Title: pam-1, Puromycin-sensitive aminopeptidase in Caenorhabditis elegans [Q4TT88]

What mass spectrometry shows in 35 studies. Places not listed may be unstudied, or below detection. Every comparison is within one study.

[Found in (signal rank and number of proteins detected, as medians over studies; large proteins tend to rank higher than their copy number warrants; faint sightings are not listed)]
* embryo | no. 59 of 1900 (1 study)
* dauer larva | no. 140 of 3100 (1 study)
* whole animal | no. 190 of 4700 (4 studies, 43 to 390)
* young adult | no. 180 of 3000 (4 studies, 64 to 440)
* whole body | no. 280 of 4900 (10 studies, middle half 200 to 420)
* gonad | no. 230 of 2500 (1 study)
* larva | no. 270 of 3300 (1 study)
* whole organism | no. 310 of 3800 (7 studies, 220 to 500)
* intestine | no. 290 of 2100 (1 study)
* gravid adult | no. 380 of 3400 (1 study)
* L4 larva | no. 420 of 3800 (2 studies, 380 to 450)
* germline | no. 200 of 720 (1 study)
* whole worm | no. 330 of 1400 (1 study)
* adult worm | no. 560 of 2100 (1 study)

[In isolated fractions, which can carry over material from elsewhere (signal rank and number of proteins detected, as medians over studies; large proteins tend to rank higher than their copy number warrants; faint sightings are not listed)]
* whole-animal lysate, insoluble fraction | no. 93 of 2700 (1 study)
* whole animal, insoluble fraction | no. 180 of 3900 (1 study)
* whole-animal lysate, soluble fraction | no. 220 of 4000 (1 study)
* whole animal, polysomes | no. 560 of 2900 (1 study)
* L4 larva, mitochondria | no. 1200 of 5900 (1 study)

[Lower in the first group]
* L3 larvae (exiting dauer) vs dauer larvae, in whole daf-2(e1370) mutant Caenorhabditis elegans larvae: 2× (n=3)

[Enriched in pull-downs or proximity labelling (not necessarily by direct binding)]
* PID-1 immunoprecipitation from wild type vs from pid-1 mutant, in anti-PID-1 immunoprecipitations from nongravid adult Caenorhabditis elegans extracts: 2.3× (n=4)